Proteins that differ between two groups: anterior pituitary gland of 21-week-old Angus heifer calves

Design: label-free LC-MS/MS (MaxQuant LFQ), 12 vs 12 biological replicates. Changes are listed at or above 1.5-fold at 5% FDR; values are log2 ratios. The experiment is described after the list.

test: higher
{"Gene": "TMF1", "Name": "Uncharacterized protein", "Log2 ratio": "+1.1"}
{"Gene": "ACP6", "Name": "Lysophosphatidic acid phosphatase type 6", "Log2 ratio": "+1.1"}
{"Gene": "TMEM59", "Name": "Transmembrane protein 59", "Log2 ratio": "+1.0"}
{"Gene": "TTC39B", "Name": "Uncharacterized protein", "Log2 ratio": "+1.0"}
{"Gene": "SURF4", "Name": "Surfeit locus protein 4", "Log2 ratio": "+1.0"}
{"Gene": "REXO2", "Name": "Oligoribonuclease, mitochondrial", "Log2 ratio": "+0.9"}
{"Gene": "ACSS1", "Name": "Acetyl-coenzyme A synthetase", "Log2 ratio": "+0.9"}
{"Gene": "NT5E", "Name": "5'-nucleotidase", "Log2 ratio": "+0.8"}
{"Gene": "CHL1", "Name": "Uncharacterized protein", "Log2 ratio": "+0.8"}
{"Gene": "ATP1B2", "Name": "Sodium/potassium-transporting ATPase subunit beta-2", "Log2 ratio": "+0.8"}
{"Gene": "APLP2", "Name": "Uncharacterized protein", "Log2 ratio": "+0.8"}
{"Gene": "Q2KIX7", "Name": "Protein HP-25 homolog 1", "Log2 ratio": "+0.8"}
{"Gene": "SYTL4", "Name": "Uncharacterized protein", "Log2 ratio": "+0.7"}
{"Gene": "LOC525947", "Name": "Serotransferrin-like", "Log2 ratio": "+0.7"}
{"Gene": "HPX", "Name": "Hemopexin", "Log2 ratio": "+0.7"}
{"Gene": "STING1", "Name": "Stimulator of interferon genes protein", "Log2 ratio": "+0.7"}
{"Gene": "SFT2D3", "Name": "Vesicle transport protein", "Log2 ratio": "+0.7"}
{"Gene": "PDK3", "Name": "PDK3 protein", "Log2 ratio": "+0.7"}
{"Gene": "LXN", "Name": "Uncharacterized protein", "Log2 ratio": "+0.7"}
{"Gene": "GLRX", "Name": "Glutaredoxin-1", "Log2 ratio": "+0.6"}
{"Gene": "SPON1", "Name": "Spondin-1", "Log2 ratio": "+0.6"}
{"Gene": "IQSEC3", "Name": "Uncharacterized protein", "Log2 ratio": "+0.6"}
{"Gene": "ECE1", "Name": "Endothelin-converting enzyme 1", "Log2 ratio": "+0.6"}
{"Gene": "CKMT1", "Name": "Creatine kinase U-type, mitochondrial", "Log2 ratio": "+0.6"}
{"Gene": "DAD1", "Name": "Dolichyl-diphosphooligosaccharide--protein glycosyltransferase subunit DAD1", "Log2 ratio": "+0.6"}
{"Gene": "ITIH4", "Name": "Inter-alpha-trypsin inhibitor heavy chain H4", "Log2 ratio": "+0.6"}

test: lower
{"Gene": "FSHB", "Protein name": "Follitropin subunit beta", "Log2 ratio": -2.4}
{"Gene": "CELSR2", "Protein name": "Uncharacterized protein", "Log2 ratio": -2.0}
{"Gene": "SEMA3E", "Protein name": "Uncharacterized protein", "Log2 ratio": -1.7}
{"Gene": "VCAN", "Protein name": "Versican core protein", "Log2 ratio": -1.6}
{"Gene": "FUCA1", "Protein name": "Tissue alpha-L-fucosidase", "Log2 ratio": -1.3}
{"Gene": "NPTX2", "Protein name": "Uncharacterized protein", "Log2 ratio": -1.3}
{"Gene": "DCXR", "Protein name": "L-xylulose reductase", "Log2 ratio": -1.3}
{"Gene": "PCOLCE2", "Protein name": "Uncharacterized protein", "Log2 ratio": -1.2}
{"Gene": "GLB1", "Protein name": "Beta-galactosidase", "Log2 ratio": -1.1}
{"Gene": "CTSA", "Protein name": "Lysosomal protective protein", "Log2 ratio": -1.1}
{"Gene": "CTSF", "Protein name": "Cathepsin F", "Log2 ratio": -1.1}
{"Gene": "TNR", "Protein name": "Uncharacterized protein", "Log2 ratio": -1.1}
{"Gene": "NPPC", "Protein name": "C-type natriuretic peptide", "Log2 ratio": -1.0}
{"Gene": "GLUL", "Protein name": "Glutamine synthetase", "Log2 ratio": -1.0}
{"Gene": "BREH1", "Protein name": "Carboxylic ester hydrolase", "Log2 ratio": -1.0}
{"Gene": "MRC2", "Protein name": "Uncharacterized protein", "Log2 ratio": -1.0}
{"Gene": "VGF", "Protein name": "Neurosecretory protein VGF", "Log2 ratio": -0.9}
{"Gene": "AVP", "Protein name": "Vasopressin-neurophysin 2-copeptin", "Log2 ratio": -0.9}
{"Gene": "VWA2", "Protein name": "Uncharacterized protein", "Log2 ratio": -0.9}
{"Gene": "IGFBP7", "Protein name": "Uncharacterized protein", "Log2 ratio": -0.9}
{"Gene": "VAT1L", "Protein name": "Vesicle amine transport protein 1 homolog (T. californica)-like", "Log2 ratio": -0.9}
{"Gene": "CHGA", "Protein name": "Chromogranin-A", "Log2 ratio": -0.8}
{"Gene": "DKKL1", "Protein name": "Dickkopf-like 1 (Soggy)", "Log2 ratio": -0.8}
{"Gene": "MAN2B1", "Protein name": "Lysosomal alpha-mannosidase", "Log2 ratio": -0.8}
{"Gene": "SLC8A2", "Protein name": "Uncharacterized protein", "Log2 ratio": -0.8}
{"Gene": "PAPLN", "Protein name": "Uncharacterized protein", "Log2 ratio": -0.8}
{"Gene": "RAB3B", "Protein name": "Ras-related protein Rab-3B", "Log2 ratio": -0.8}
{"Gene": "FREM2", "Protein name": "Uncharacterized protein", "Log2 ratio": -0.8}
{"Gene": "AKAP12", "Protein name": "Uncharacterized protein", "Log2 ratio": -0.8}
{"Gene": "RARRES2", "Protein name": "Retinoic acid receptor responder protein 2", "Log2 ratio": -0.8}
{"Gene": "DES", "Protein name": "Desmin", "Log2 ratio": -0.8}
{"Gene": "DSP", "Protein name": "Uncharacterized protein", "Log2 ratio": -0.8}
{"Gene": "GFRA1", "Protein name": "GFRA1 protein", "Log2 ratio": -0.7}
{"Gene": "TPBG", "Protein name": "Uncharacterized protein", "Log2 ratio": -0.7}
{"Gene": "ECSOD", "Protein name": "Superoxide dismutase", "Log2 ratio": -0.7}
{"Gene": "PCSK1", "Protein name": "Neuroendocrine convertase 1", "Log2 ratio": -0.7}
{"Gene": "ARHGAP36", "Protein name": "Rho GTPase-activating protein 36", "Log2 ratio": -0.7}
{"Gene": "CSRP2", "Protein name": "Cysteine and glycine-rich protein 2", "Log2 ratio": -0.7}
{"Gene": "LHB", "Protein name": "Lutropin subunit beta", "Log2 ratio": -0.7}
{"Gene": "OLFML3", "Protein name": "Olfactomedin-like protein 3", "Log2 ratio": -0.7}
{"Gene": "PLD3", "Protein name": "5'-3' exonuclease PLD3", "Log2 ratio": -0.7}
{"Gene": "TNC", "Protein name": "Uncharacterized protein", "Log2 ratio": -0.7}
{"Gene": "COX7A1", "Protein name": "Cytochrome c oxidase subunit 7A1, mitochondrial", "Log2 ratio": -0.7}
{"Gene": "SPTBN2", "Protein name": "Spectrin beta chain", "Log2 ratio": -0.7}
{"Gene": "ACTC1/ACTA1", "Protein name": "Actin, alpha cardiac muscle 1", "Log2 ratio": -0.7}
{"Gene": "DYSF", "Protein name": "Dysferlin", "Log2 ratio": -0.6}
{"Gene": "CAPN6", "Protein name": "Uncharacterized protein", "Log2 ratio": -0.6}
{"Gene": "LGMN", "Protein name": "Legumain", "Log2 ratio": -0.6}
{"Gene": "OLFML1", "Protein name": "Uncharacterized protein", "Log2 ratio": -0.6}
{"Gene": "PLBD2", "Protein name": "Putative phospholipase B-like 2", "Log2 ratio": -0.6}
{"Gene": "ALDH1A2", "Protein name": "Uncharacterized protein", "Log2 ratio": -0.6}
{"Gene": "IQGAP2", "Protein name": "Uncharacterized protein", "Log2 ratio": -0.6}
{"Gene": "SPIN1", "Protein name": "Uncharacterized protein", "Log2 ratio": -0.6}
{"Gene": "FBLN1", "Protein name": "Fibulin-1", "Log2 ratio": -0.6}
{"Gene": "POSTN", "Protein name": "Periostin", "Log2 ratio": -0.6}
{"Gene": "ARSA", "Protein name": "Arylsulfatase A", "Log2 ratio": -0.6}
{"Gene": "CTSV/CTSL", "Protein name": "Cathepsin L2", "Log2 ratio": -0.6}
{"Gene": "BORCS5", "Protein name": "BLOC-1-related complex subunit 5", "Log2 ratio": -0.6}
{"Gene": "SCG2", "Protein name": "Secretogranin-2", "Log2 ratio": -0.6}
{"Gene": "TPP1", "Protein name": "Tripeptidyl-peptidase 1", "Log2 ratio": -0.6}
{"Gene": "ECM1", "Protein name": "ECM1 protein", "Log2 ratio": -0.6}
{"Gene": "TIMP1", "Protein name": "Metalloproteinase inhibitor 1", "Log2 ratio": -0.6}
{"Gene": "ATP1A2", "Protein name": "Sodium/potassium-transporting ATPase subunit alpha-2", "Log2 ratio": -0.6}
{"Gene": "PRCP", "Protein name": "Lysosomal Pro-X carboxypeptidase", "Log2 ratio": -0.6}
{"Gene": "SCG5", "Protein name": "Secretogranin V (7B2 protein)", "Log2 ratio": -0.6}

What differed: high plane of nutrition vs moderate plane of nutrition. From 3 to 21 weeks of age, Angus heifer calves were fed either a high plane of nutrition, aimed at about 1.2 kg of daily gain, or a moderate plane aimed at about 0.5 kg. Their anterior pituitary glands were then collected and compared. Better early nutrition is known to bring puberty forward in heifers, a process driven by pituitary gonadotropins (FSH and LH) under the control of hypothalamic GnRH and feedback from ovarian estradiol. Contrary to the expectation of more gonadotropin, the FSH beta subunit was lower in the well-fed calves, and circulating FSH and LH in these calves were also lower.

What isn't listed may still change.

The largest fall in the well-fed calves is in the FSH beta subunit. Several secretory-pathway proteins also decrease, including chromogranin A, VGF, C-type natriuretic peptide and the prohormone convertase PCSK1, along with a group of lysosomal hydrolases such as beta-galactosidase, cathepsins A and F, alpha-mannosidase and alpha-L-fucosidase. Vasopressin is a posterior-lobe hormone, so its change may partly reflect how much posterior tissue was included at dissection, and the blood proteins hemopexin and serotransferrin-like protein may reflect blood content.